# LRRFIP1, LRR binding FLII interacting protein 1 in Canis lupus

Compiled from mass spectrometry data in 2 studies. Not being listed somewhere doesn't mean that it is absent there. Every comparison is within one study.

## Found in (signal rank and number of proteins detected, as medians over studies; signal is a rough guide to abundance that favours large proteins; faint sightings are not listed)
• MDCK cells (Canis lupus familiaris with Influenza A virus)  #710 of 1300 (1 study)
• endothelial colony-forming cells  #1700 of 7200 (1 study)
• SI-6 cells (Canis lupus familiaris with Influenza A virus)  #770 of 1300 (1 study)